# orf19.13221 Ras-GAP domain-containing protein in Candida albicans

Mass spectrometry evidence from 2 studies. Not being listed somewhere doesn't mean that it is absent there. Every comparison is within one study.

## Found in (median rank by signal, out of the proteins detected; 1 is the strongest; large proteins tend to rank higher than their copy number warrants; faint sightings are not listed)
* cultured cells [no. 2100 of 3300 (1 study)]
* bone marrow-derived macrophages (Mus musculus with Candida albicans) [no. 3600 of 9300 (1 study)]

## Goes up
* Lee medium vs YNB minimal medium, in Candida albicans SC5314 cells: 5.1x (n=4)